Polar metabolites in the heart of sedentary adult male F344 rats

This page covers hearts from adult male Fischer 344 rats that served as sedentary controls in an eight-week endurance treadmill training programme. The controls spent daily sessions on a treadmill that was not moving. Powdered heart tissue was profiled for anionic polar metabolites using ion-pair reversed-phase LC–MS in negative mode.

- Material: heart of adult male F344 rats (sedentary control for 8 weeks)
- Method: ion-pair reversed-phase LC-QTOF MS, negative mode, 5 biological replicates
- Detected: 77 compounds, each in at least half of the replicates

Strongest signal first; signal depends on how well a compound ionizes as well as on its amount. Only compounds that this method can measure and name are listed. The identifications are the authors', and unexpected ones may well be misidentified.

- Lactic acid
- Hexose phosphate
- ATP
- Glycerol 3-phosphate
- AMP
- Taurine
- Glutathione disulfide
- ADP
- Citric acid or Isocitric acid or Citric acid
- Fructose 6-phosphate
- NAD+
- Glutamic acid
- Leucine or Isoleucine
- Alanine
- UDP-N-acetylglucosamine
- NADH
- UTP
- Leucine
- FAD
- Aspartic acid
- UDP-glucose
- Succinic acid
- Glutamine
- Glutathione
- Pantothenic acid
- UDP
- Fructose 1,6-bisphosphate
- Tyrosine
- NADP+
- UMP
- 2-Phosphoglyceric acid or 3-Phosphoglyceric acid
- Phenylalanine
- Valine
- Isoleucine
- Tryptophan
- GMP
- Adenosine
- Phosphocreatine
- GTP
- Creatine
- Malic acid
- UDP-glucuronic acid
- IMP
- Acetyl-CoA
- Fumaric acid
- N-Acetylglucosamine 1-phosphate
- Xanthine
- GDP
- Pentose phosphate
- Inosine
- Hexose
- Methionine
- CMP
- Histidine
- Erythrose 4-phosphate
- Glucose
- NADPH
- Ribose 5-phosphate
- Sedoheptulose 7-phosphate
- Hypoxanthine
- Dihydroxyacetone phosphate
- Gluconic acid
- Creatinine
- Phosphoenolpyruvic acid
- Proline
- Pyruvic acid
- Asparagine
- Arginine
- 2-Oxoglutaric acid
- Ornithine
- Citrulline
- Deoxyuridine
- 6-Phosphogluconic acid
- Phosphoserine
- Acetylphosphate
- Phenylpyruvic acid
- Homocysteic acid

Lactate, hexose phosphate, ATP and glycerol 3-phosphate rank highest, followed by AMP, taurine, glutathione disulfide and ADP, a pattern typical of an energy-demanding muscle sampled after death. Oxidized glutathione exceeds the reduced form by about tenfold, and phosphocreatine is low, both likely artefacts of post-mortem handling. Because ionization efficiency differs between compounds, comparisons across metabolites are rough.